Title: ispB (Octylprenyl diphosphate synthase) in Pseudomonas putida

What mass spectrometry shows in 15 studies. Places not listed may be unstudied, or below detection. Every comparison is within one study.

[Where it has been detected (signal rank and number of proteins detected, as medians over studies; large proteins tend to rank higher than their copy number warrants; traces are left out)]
cultured cells — #550 of 2000 (14 studies, middle half 460 to 690)

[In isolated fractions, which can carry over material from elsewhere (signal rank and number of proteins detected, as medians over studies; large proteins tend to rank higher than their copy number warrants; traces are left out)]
cultured cells, membranes — #530 of 2400 (1 study)

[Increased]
2-aminoethylphosphonate as sole phosphorus source vs low phosphate — membrane-enriched fraction of cultured Pseudomonas putida BIRD-1 ΔaepXVW mutant cells — 3.2× (n=3)

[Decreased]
acetate vs glucose as carbon source — Pseudomonas putida KT2440 wild-type strain cultures — 1.8× (n=3)
48 h vs 8 h in deepwell plates — Pseudomonas putida KT2440 engineered strain 2595 — 1.7× (n=3)
CRISPRi PP_0813+PP_0814+PP_0815 vs control strain — Pseudomonas putida KT2440 CRISPRi strains engineered for isoprenol production — 1.8× (n=3)
50 uM PQQ vs DMSO, start-phase culture — Pseudomonas putida KT2440 cells — 1.8× (n=4)